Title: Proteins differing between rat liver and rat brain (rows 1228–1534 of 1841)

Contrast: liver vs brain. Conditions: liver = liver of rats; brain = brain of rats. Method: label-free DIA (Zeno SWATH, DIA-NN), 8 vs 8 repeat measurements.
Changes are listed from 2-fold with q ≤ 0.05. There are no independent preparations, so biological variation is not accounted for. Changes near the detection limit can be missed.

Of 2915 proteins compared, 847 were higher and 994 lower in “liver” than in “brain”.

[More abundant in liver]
* Rpl32, Large ribosomal subunit protein eL32	3.7-fold
* Rpl6, Large ribosomal subunit protein eL6	3.7-fold
* Glud1, Glutamate dehydrogenase 1, mitochondrial	3.7-fold
* Rpl27a, Large ribosomal subunit protein uL15	3.6-fold
* Rpl3, Large ribosomal subunit protein uL3	3.6-fold
* Ppib, Peptidyl-prolyl cis-trans isomerase B	3.6-fold
* Rpl11, Large ribosomal subunit protein uL5	3.6-fold
* Nampt, Nicotinamide phosphoribosyltransferase	3.6-fold
* Prelp, Prolargin	3.6-fold
* Rpl8, Large ribosomal subunit protein uL2	3.6-fold
* Rpl9, Large ribosomal subunit protein uL6	3.6-fold
* Hyou1, Hypoxia up-regulated protein 1	3.6-fold
* Gpx3, Glutathione peroxidase 3	3.5-fold
* Isoc1, Isochorismatase domain-containing protein 1	3.5-fold
* Rpl22, Large ribosomal subunit protein eL22	3.5-fold
* Uggt1, UDP-glucose:glycoprotein glucosyltransferase 1	3.5-fold
* Ephx2, Bifunctional epoxide hydrolase 2	3.5-fold
* Macrod1, ADP-ribose glycohydrolase MACROD1	3.5-fold
* Fau, Small ribosomal subunit protein eS30	3.5-fold
* Phkg1, Phosphorylase b kinase gamma catalytic chain, skeletal muscle/heart isoform	3.5-fold
* Mlec, Malectin	3.5-fold
* Maob, Amine oxidase [flavin-containing] B	3.5-fold
* Lgals9, Galectin-9	3.4-fold
* Rpl23, Large ribosomal subunit protein uL14	3.4-fold
* Rab9a, Ras-related protein Rab-9A	3.4-fold
* Myo9b, Unconventional myosin-IXb	3.4-fold
* Rps8, Small ribosomal subunit protein eS8	3.4-fold
* Prrc1, Protein PRRC1	3.4-fold
* Rpl10, Large ribosomal subunit protein uL16	3.4-fold
* Capg, Macrophage-capping protein	3.4-fold
* Rps11, Small ribosomal subunit protein uS17	3.4-fold
* Coq9, Ubiquinone biosynthesis protein COQ9, mitochondrial	3.3-fold
* Cept1, Choline/ethanolaminephosphotransferase 1	3.3-fold
* Pgpep1, Pyroglutamyl-peptidase 1	3.3-fold
* Prkab1, 5'-AMP-activated protein kinase subunit beta-1	3.3-fold
* Acy1a, Aminoacylase-1A	3.3-fold
* Rps3a, Small ribosomal subunit protein eS1	3.3-fold
* Rpl36, Large ribosomal subunit protein eL36	3.3-fold
* Rps6, Small ribosomal subunit protein eS6	3.3-fold
* Tmed7, Transmembrane emp24 domain-containing protein 7	3.3-fold
* Rps4x, Small ribosomal subunit protein eS4	3.3-fold
* Nob1, RNA-binding protein NOB1	3.3-fold
* Gatm, Glycine amidinotransferase, mitochondrial	3.3-fold
* Rps2, Small ribosomal subunit protein uS5	3.3-fold
* Rps23, Small ribosomal subunit protein uS12	3.3-fold
* Sil1, Nucleotide exchange factor SIL1	3.3-fold
* Esd, S-formylglutathione hydrolase	3.3-fold
* Tkt, Transketolase	3.2-fold
* Acat1, Acetyl-CoA acetyltransferase, mitochondrial	3.2-fold
* Nfyc, Nuclear transcription factor Y subunit gamma	3.2-fold
* Gfpt1, Glutamine--fructose-6-phosphate aminotransferase [isomerizing] 1	3.2-fold
* Tbca, Tubulin-specific chaperone A	3.2-fold
* Sgpl1, Sphingosine-1-phosphate lyase 1	3.2-fold
* Tars1, Threonine--tRNA ligase 1, cytoplasmic	3.2-fold
* Rpl7, Large ribosomal subunit protein uL30	3.2-fold
* Fdxr, NADPH:adrenodoxin oxidoreductase, mitochondrial	3.2-fold
* Ttgn1, Trans-Golgi network integral membrane protein TGN38	3.2-fold
* Rpl14, Large ribosomal subunit protein eL14	3.2-fold
* Psmb8, Proteasome subunit beta type-8	3.2-fold
* Rpl27, Large ribosomal subunit protein eL27	3.2-fold
* Rpl34, Large ribosomal subunit protein eL34	3.2-fold
* Mtdh, Protein LYRIC	3.2-fold
* Cyb5r3, NADH-cytochrome b5 reductase 3	3.2-fold
* Dcaf11, DDB1- and CUL4-associated factor 11	3.1-fold
* Copg1, Coatomer subunit gamma-1	3.1-fold
* Emc10, ER membrane protein complex subunit 10	3.1-fold
* Clybl, Citramalyl-CoA lyase, mitochondrial	3.1-fold
* Agt, Angiotensinogen	3.1-fold
* Hmgb2, High mobility group protein B2	3.1-fold
* Coq3, Ubiquinone biosynthesis O-methyltransferase, mitochondrial	3.1-fold
* Serpina3m, Serine protease inhibitor A3M	3.1-fold
* Tmed2, Transmembrane emp24 domain-containing protein 2	3.1-fold
* Galk2, N-acetylgalactosamine kinase	3.1-fold
* Atl3, Atlastin-3	3.1-fold
* Hexim1, Protein HEXIM1	3.1-fold
* Dad1, Dolichyl-diphosphooligosaccharide--protein glycosyltransferase subunit DAD1	3.1-fold
* Fth1, Ferritin heavy chain	3.1-fold
* Fbl, rRNA 2'-O-methyltransferase fibrillarin	3.1-fold
* Creb1, Cyclic AMP-responsive element-binding protein 1	3.1-fold
* Pls3, Plastin-3	3.1-fold
* Rpl26, Large ribosomal subunit protein uL24	3.1-fold
* Slc25a1, Tricarboxylate transport protein, mitochondrial	3.1-fold
* Erbb2, Receptor tyrosine-protein kinase erbB-2	3-fold
* Cpt1a, Carnitine O-palmitoyltransferase 1, liver isoform	3-fold
* Pex5, Peroxisomal targeting signal 1 receptor	3-fold
* Ufl1, E3 UFM1-protein ligase 1	3-fold
* Sdf4, 45 kDa calcium-binding protein	3-fold
* Nasp, Nuclear autoantigenic sperm protein	3-fold
* Pgd, 6-phosphogluconate dehydrogenase, decarboxylating	3-fold
* Arpc1b, Actin-related protein 2/3 complex subunit 1B	3-fold
* Eef1d, Elongation factor 1-delta	3-fold
* Ppat, Amidophosphoribosyltransferase	3-fold
* Rps25, Small ribosomal subunit protein eS25	3-fold
* Akr1a1, Aldo-keto reductase family 1 member A1	3-fold
* Msrb1, Methionine-R-sulfoxide reductase B1	3-fold
* Rpl4, Large ribosomal subunit protein uL4	3-fold
* Slc25a42, Mitochondrial coenzyme A transporter SLC25A42	3-fold
* Rps7, Small ribosomal subunit protein eS7	2.9-fold
* Hspa9, Stress-70 protein, mitochondrial	2.9-fold
* Rpl35, Large ribosomal subunit protein uL29	2.9-fold
* Mettl26, Methyltransferase-like 26	2.9-fold
* Nit1, Deaminated glutathione amidase	2.9-fold
* Anxa1, Annexin A1	2.9-fold
* Grpel1, GrpE protein homolog 1, mitochondrial	2.9-fold
* Dbi, Acyl-CoA-binding protein	2.9-fold
* Golga5, Golgin subfamily A member 5	2.9-fold
* Sec14l2, SEC14-like protein 2	2.9-fold
* H1-4, Histone H1.4	2.9-fold
* Rplp0, Large ribosomal subunit protein uL10	2.9-fold
* Tor1aip1, Torsin-1A-interacting protein 1	2.9-fold
* Sec13, Protein SEC13 homolog	2.9-fold
* Pisd, Phosphatidylserine decarboxylase proenzyme, mitochondrial	2.8-fold
* Tpp1, Tripeptidyl-peptidase 1	2.8-fold
* Ak3, GTP:AMP phosphotransferase AK3, mitochondrial	2.8-fold
* Fam136a, Protein FAM136A	2.8-fold
* Rps13, Small ribosomal subunit protein uS15	2.8-fold
* Hibch, 3-hydroxyisobutyryl-CoA hydrolase, mitochondrial	2.8-fold
* Steap3, Metalloreductase STEAP3	2.8-fold
* Hspe1, 10 kDa heat shock protein, mitochondrial	2.8-fold
* Rps10, Small ribosomal subunit protein eS10	2.8-fold
* Preb, Guanine nucleotide-exchange factor SEC12	2.8-fold
* Ak4, Adenylate kinase 4, mitochondrial	2.8-fold
* Kyat1, Kynurenine--oxoglutarate transaminase 1	2.8-fold
* Tmco1, Calcium load-activated calcium channel	2.8-fold
* Nudt5, ADP-sugar pyrophosphatase	2.8-fold
* Q642A4, UPF0598 protein C8orf82 homolog	2.8-fold
* Txndc15, Thioredoxin domain-containing protein 15	2.8-fold
* Ppp1r10, Serine/threonine-protein phosphatase 1 regulatory subunit 10	2.7-fold
* Hmgcs1, Hydroxymethylglutaryl-CoA synthase, cytoplasmic	2.7-fold
* Acsf2, Medium-chain acyl-CoA ligase ACSF2, mitochondrial	2.7-fold
* Akr1c15, Aldo-keto reductase family 1 member C15	2.7-fold
* Rpl30, Large ribosomal subunit protein eL30	2.7-fold
* Ddx21, Nucleolar RNA helicase 2	2.7-fold
* Rmdn1, Regulator of microtubule dynamics protein 1	2.7-fold
* Dohh, Deoxyhypusine hydroxylase	2.7-fold
* Urod, Uroporphyrinogen decarboxylase	2.7-fold
* Rpl28, Large ribosomal subunit protein eL28	2.7-fold
* Qdpr, Dihydropteridine reductase	2.7-fold
* Pnp, Purine nucleoside phosphorylase	2.7-fold
* Rps3, Small ribosomal subunit protein uS3	2.6-fold
* Rps16, Small ribosomal subunit protein uS9	2.6-fold
* Rps18, Small ribosomal subunit protein uS13	2.6-fold
* Fabp7, Fatty acid-binding protein, brain	2.6-fold
* Lpp, Lipoma-preferred partner homolog	2.6-fold
* Lrpap1, Alpha-2-macroglobulin receptor-associated protein	2.6-fold
* Nat8b, N-acetyltransferase 8B	2.6-fold
* Rpl18, Large ribosomal subunit protein eL18	2.6-fold
* Abhd1, Protein ABHD1	2.6-fold
* Bag1, BAG family molecular chaperone regulator 1	2.6-fold
* Gbp2, Guanylate-binding protein 2	2.6-fold
* Rnf181, E3 ubiquitin-protein ligase RNF181	2.6-fold
* Hspd1, 60 kDa heat shock protein, mitochondrial	2.6-fold
* Eif2s3, Eukaryotic translation initiation factor 2 subunit 3, X-linked	2.6-fold

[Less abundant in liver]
* Gnas, Guanine nucleotide-binding protein G(s) subunit alpha isoforms short	4.2-fold
* Rab3gap2, Rab3 GTPase-activating protein non-catalytic subunit	4.2-fold
* Pvalb, Parvalbumin alpha	4.1-fold
* Cltb, Clathrin light chain B	4.1-fold
* Csnk2b, Casein kinase II subunit beta	4.1-fold
* Gmpr, GMP reductase 1	4.1-fold
* Prpsap2, Phosphoribosyl pyrophosphate synthase-associated protein 2	4.1-fold
* Skp1, S-phase kinase-associated protein 1	4.1-fold
* Rasa1, Ras GTPase-activating protein 1	4-fold
* Cbr1, Carbonyl reductase [NADPH] 1	4-fold
* Vdac3, Non-selective voltage-gated ion channel VDAC3	4-fold
* Atp1b3, Sodium/potassium-transporting ATPase subunit beta-3	4-fold
* Chp1, Calcineurin B homologous protein 1	4-fold
* Capza2, F-actin-capping protein subunit alpha-2	4-fold
* Lrrc7, Leucine-rich repeat-containing protein 7	4-fold
* Atp2a2, Sarcoplasmic/endoplasmic reticulum calcium ATPase 2	3.9-fold
* Stx7, Syntaxin-7	3.9-fold
* Exoc4, Exocyst complex component 4	3.9-fold
* Pi4k2a, Phosphatidylinositol 4-kinase type 2-alpha	3.9-fold
* Rnpep, Aminopeptidase B	3.9-fold
* Capn2, Calpain-2 catalytic subunit	3.9-fold
* Kif5a, Kinesin heavy chain isoform 5A	3.9-fold
* Rapgef4, Rap guanine nucleotide exchange factor 4	3.9-fold
* Rap1a, Ras-related protein Rap-1A	3.9-fold
* Rab14, Ras-related protein Rab-14	3.9-fold
* Ube2d2, Ubiquitin-conjugating enzyme E2 D2	3.9-fold
* Exoc2, Exocyst complex component 2	3.9-fold
* Prmt1, Protein arginine N-methyltransferase 1	3.9-fold
* Dmd, Dystrophin	3.9-fold
* Ndufa5, NADH dehydrogenase [ubiquinone] 1 alpha subcomplex subunit 5	3.9-fold
* Arfip2, Arfaptin-2	3.8-fold
* Abhd6, Monoacylglycerol lipase ABHD6	3.8-fold
* Naa25, N-alpha-acetyltransferase 25, NatB auxiliary subunit	3.8-fold
* Septin2, Septin-2	3.8-fold
* Rexo2, Oligoribonuclease, mitochondrial	3.8-fold
* Kcna2, Potassium voltage-gated channel subfamily A member 2	3.8-fold
* Crtc2, CREB-regulated transcription coactivator 2	3.8-fold
* Fkbp1a, Peptidyl-prolyl cis-trans isomerase FKBP1A	3.8-fold
* Prps1, Ribose-phosphate pyrophosphokinase 1	3.8-fold
* Cspg4, Chondroitin sulfate proteoglycan 4	3.8-fold
* Tubg1, Tubulin gamma-1 chain	3.8-fold
* Wdr26, WD repeat-containing protein 26	3.8-fold
* Exoc8, Exocyst complex component 8	3.8-fold
* Adprh, ADP-ribosylhydrolase ARH1	3.7-fold
* Got1, Aspartate aminotransferase, cytoplasmic	3.7-fold
* Ift22, Intraflagellar transport protein 22 homolog	3.7-fold
* G6pdx, Glucose-6-phosphate 1-dehydrogenase	3.7-fold
* Dlgap3, Disks large-associated protein 3	3.7-fold
* Nap1l1, Nucleosome assembly protein 1-like 1	3.7-fold
* Hgs, Hepatocyte growth factor-regulated tyrosine kinase substrate	3.7-fold
* Csnk2a1, Casein kinase II subunit alpha	3.7-fold
* Rabif, Guanine nucleotide exchange factor MSS4	3.7-fold
* Flot1, Flotillin-1	3.7-fold
* Ppt1, Palmitoyl-protein thioesterase 1	3.6-fold
* Clta, Clathrin light chain A	3.6-fold
* Gps1, COP9 signalosome complex subunit 1	3.6-fold
* Arfgef1, Brefeldin A-inhibited guanine nucleotide-exchange protein 1	3.6-fold
* Exoc3, Exocyst complex component 3	3.6-fold
* Niban2, Protein Niban 2	3.6-fold
* Ilf2, Interleukin enhancer-binding factor 2	3.6-fold
* Rap1b, Ras-related protein Rap-1b	3.6-fold
* Slc12a9, Solute carrier family 12 member 9	3.6-fold
* Tmx2, Thioredoxin-related transmembrane protein 2	3.6-fold
* Wdr77, Methylosome protein WDR77	3.6-fold
* Akt1, RAC-alpha serine/threonine-protein kinase	3.6-fold
* Pfkl, ATP-dependent 6-phosphofructokinase, liver type	3.5-fold
* Xpo1, Exportin-1	3.5-fold
* Dlat, Dihydrolipoyllysine-residue acetyltransferase component of pyruvate dehydrogenase complex, mitochondrial	3.5-fold
* Ralb, Ras-related protein Ral-B	3.5-fold
* Gdpd1, Lysophospholipase D GDPD1	3.5-fold
* Actn1, Alpha-actinin-1	3.5-fold
* Slc22a23, Solute carrier family 22 member 23	3.5-fold
* Arfgap1, ADP-ribosylation factor GTPase-activating protein 1	3.5-fold
* Arl6ip5, PRA1 family protein 3	3.5-fold
* Camkk2, Calcium/calmodulin-dependent protein kinase kinase 2	3.5-fold
* Actr2, Actin-related protein 2	3.5-fold
* Celf2, CUGBP Elav-like family member 2	3.5-fold
* Pdhb, Pyruvate dehydrogenase E1 component subunit beta, mitochondrial	3.5-fold
* Nf1, Neurofibromin	3.5-fold
* Lcmt1, Leucine carboxyl methyltransferase 1	3.5-fold
* Ndel1, Nuclear distribution protein nudE-like 1	3.5-fold
* Ptk2b, Protein-tyrosine kinase 2-beta	3.4-fold
* Hsdl1, Inactive hydroxysteroid dehydrogenase-like protein 1	3.4-fold
* Pafah1b3, Platelet-activating factor acetylhydrolase IB subunit alpha1	3.4-fold
* Cotl1, Coactosin-like protein	3.4-fold
* Mtor, Serine/threonine-protein kinase mTOR	3.4-fold
* Crk, Adapter molecule crk	3.4-fold
* Pdcd6, Programmed cell death protein 6	3.4-fold
* Abcb8, Mitochondrial potassium channel ATP-binding subunit	3.4-fold
* Reep5, Receptor expression-enhancing protein 5	3.4-fold
* Shank2, SH3 and multiple ankyrin repeat domains protein 2	3.4-fold
* Strn3, Striatin-3	3.3-fold
* Tomm70, Mitochondrial import receptor subunit TOM70	3.3-fold
* Htt, Huntingtin	3.3-fold
* Ppp1r11, E3 ubiquitin-protein ligase PPP1R11	3.3-fold
* Ola1, Obg-like ATPase 1	3.3-fold
* Map4k3, Mitogen-activated protein kinase kinase kinase kinase 3	3.2-fold
* Pgp, Glycerol-3-phosphate phosphatase	3.2-fold
* Homer2, Homer protein homolog 2	3.2-fold
* Hp1bp3, Heterochromatin protein 1-binding protein 3	3.2-fold
* Cap1, Adenylyl cyclase-associated protein 1	3.2-fold
* Armc10, Armadillo repeat-containing protein 10	3.2-fold
* Fbxl15, F-box/LRR-repeat protein 15	3.2-fold
* Fmr1, Fragile X messenger ribonucleoprotein 1	3.2-fold
* Fnbp1l, Formin-binding protein 1-like	3.2-fold
* Prdx2, Peroxiredoxin-2	3.2-fold
* Slc4a2, Anion exchange protein 2	3.2-fold
* Rras, Ras-related protein R-Ras	3.2-fold
* Tiprl, TIP41-like protein	3.2-fold
* Spon1, Spondin-1	3.2-fold
* Csnk1g3, Casein kinase I isoform gamma-3	3.2-fold
* Aspa, Aspartoacylase	3.2-fold
* Rab10, Ras-related protein Rab-10	3.2-fold
* Vdac2, Non-selective voltage-gated ion channel VDAC2	3.2-fold
* Ndufa11, NADH dehydrogenase [ubiquinone] 1 alpha subcomplex subunit 11	3.2-fold
* Alcam, CD166 antigen	3.1-fold
* Zng1, Zinc-regulated GTPase metalloprotein activator 1	3.1-fold
* Pdk2, [Pyruvate dehydrogenase (acetyl-transferring)] kinase isozyme 2, mitochondrial	3.1-fold
* Stk24, Serine/threonine-protein kinase 24	3.1-fold
* Ppp6c, Serine/threonine-protein phosphatase 6 catalytic subunit	3.1-fold
* Bpnt1, 3'(2'),5'-bisphosphate nucleotidase 1	3.1-fold
* Mapk8ip3, C-Jun-amino-terminal kinase-interacting protein 3	3.1-fold
* Rilpl1, RILP-like protein 1	3.1-fold
* Ptk2, Focal adhesion kinase 1	3.1-fold
* Ralgapa1, Ral GTPase-activating protein subunit alpha-1	3.1-fold
* Vipas39, Spermatogenesis-defective protein 39 homolog	3.1-fold
* Qki, KH domain-containing RNA-binding protein QKI	3-fold
* Mfn2, Mitofusin-2	3-fold
* Tbrg4, FAST kinase domain-containing protein 4	3-fold
* Arpc2, Actin-related protein 2/3 complex subunit 2	3-fold
* Cdc42, Cell division control protein 42 homolog	3-fold
* Opa1, Dynamin-like GTPase OPA1, mitochondrial	3-fold
* Itfg1, T-cell immunomodulatory protein	3-fold
* Srgap2, SLIT-ROBO Rho GTPase-activating protein 2	3-fold
* Csnk1d, Casein kinase I isoform delta	3-fold
* Plec, Plectin	3-fold
* Gna11, Guanine nucleotide-binding protein subunit alpha-11	3-fold
* Prep, Prolyl endopeptidase	3-fold
* Arl2, ADP-ribosylation factor-like protein 2	3-fold
* Thoc6, THO complex subunit 6 homolog	3-fold
* Mgmt, Methylated-DNA--protein-cysteine methyltransferase	2.9-fold
* Psmb5, Proteasome subunit beta type-5	2.9-fold
* Ndufs2, NADH dehydrogenase [ubiquinone] iron-sulfur protein 2, mitochondrial	2.9-fold
* Pdcd10, Programmed cell death protein 10	2.9-fold
* Tbce, Tubulin-specific chaperone E	2.9-fold
* Vamp7, Vesicle-associated membrane protein 7	2.9-fold
* Cand1, Cullin-associated NEDD8-dissociated protein 1	2.9-fold
* Ppp1r12a, Protein phosphatase 1 regulatory subunit 12A	2.9-fold
* Snap23, Synaptosomal-associated protein 23	2.9-fold
* Gda, Guanine deaminase	2.9-fold
* Mlst8, Target of rapamycin complex subunit LST8	2.9-fold
* Nudt4, Diphosphoinositol polyphosphate phosphohydrolase 2	2.9-fold
* Atxn10, Ataxin-10	2.9-fold
* Crat, Carnitine O-acetyltransferase	2.9-fold